Hnrnph3 Heterogeneous nuclear ribonucleoprotein H3 isoform X3 in Mesocricetus auratus

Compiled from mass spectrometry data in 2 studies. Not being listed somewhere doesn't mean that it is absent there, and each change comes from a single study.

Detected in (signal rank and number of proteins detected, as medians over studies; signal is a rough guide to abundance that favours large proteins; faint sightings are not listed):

- inferior colliculus | #1900 of 5000 (1 study)
- BHK-21 cells | #2200 of 7000 (1 study)

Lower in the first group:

- hamster BHK-21 fibroblast cells; 4 °C cold exposure vs 37 °C: 1.4x (n=4)